## Macaca mulatta PSMD2 26S proteasome non-ATPase regulatory subunit 2 [F6R1X3]

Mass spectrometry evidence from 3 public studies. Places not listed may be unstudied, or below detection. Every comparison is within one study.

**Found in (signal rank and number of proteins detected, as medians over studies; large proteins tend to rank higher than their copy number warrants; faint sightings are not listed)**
- pituitary gland; no. 800 of 7200 (1 study)
- thymus; no. 960 of 6800 (1 study)
- spleen; no. 950 of 6400 (1 study)
- stomach; no. 1000 of 6600 (1 study)
- supramarginal gyrus; no. 1000 of 6200 (1 study)
- seminal plasma; no. 550 of 1600 (1 study)
- adrenal gland; no. 1200 of 7100 (1 study)
- skin of back; no. 1000 of 5300 (1 study)
- liver; no. 1000 of 4900 (1 study)
- frontal pole; no. 1200 of 6000 (1 study)
- pancreas; no. 1100 of 5300 (1 study)
- hippocampus; no. 1200 of 5800 (1 study)
- duodenum; no. 1200 of 5900 (1 study)
- ileocecum; no. 1200 of 5300 (1 study)
- cecum; no. 1300 of 6500 (1 study)
- kidney; no. 1300 of 5900 (1 study)
- hypothalamus; no. 1300 of 6100 (1 study)
- fallopian tube; no. 1300 of 6400 (1 study)
- superior temporal gyrus; no. 1300 of 6000 (1 study)
- aortic arch; no. 1300 of 4800 (1 study)
- thyroid gland; no. 1400 of 5000 (1 study)
- heart; no. 1100 of 3300 (1 study)
- facial skin; no. 1200 of 3400 (1 study)
- uterus; no. 1500 of 4800 (1 study)
- carotid artery; no. 1500 of 4500 (1 study)
- skeletal muscle; no. 1000 of 2000 (1 study)
- ovary; no. 1600 of 4400 (1 study)
- entorhinal cortex; no. 860 of 1300 (1 study)
- lung; no. 1900 of 6200 (1 study)
- femoral artery; no. 1500 of 3500 (1 study)
- femoral vein; no. 1800 of 3300 (1 study)